== DNAAF1 Dynein axonemal assembly factor 1, Homo sapiens [Q8NEP3] ==

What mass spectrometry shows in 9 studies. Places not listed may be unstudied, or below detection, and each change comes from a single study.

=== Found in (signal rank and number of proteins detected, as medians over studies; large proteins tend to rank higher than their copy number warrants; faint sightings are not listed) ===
  IMR-90 cells — #300 of 7500 (1 study)
  oral squamous cell carcinoma tissue — #420 of 1700 (1 study)
  colon — #1500 of 4400 (3 studies, 300 to 2700)
  testis — #3000 of 5700 (1 study)
  liver spheroids — #3200 of 5900 (1 study)

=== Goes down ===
  laser-microdissected epithelial cells from human fallopian tube lesions and high-grade serous carcinoma | STIL vs FOXJ1-negative epithelium | 2.6x (n=8)
  laser-microdissected epithelial cells from human fallopian tube lesions and high-grade serous carcinoma | invasive carcinoma vs FOXJ1-negative epithelium | quantified only in FOXJ1 negative (n=6)

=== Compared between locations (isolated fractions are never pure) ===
  laser-microdissected epithelial cells from human fallopian tube lesions and high-grade serous carcinoma | FOXJ1-positive vs FOXJ1-negative epithelium | 2.7x higher (n=25)
  laser-capture microdissected formalin-fixed lung tissue from humans | fibroblastic foci vs IPF alveoli | 2.8x lower (n=12)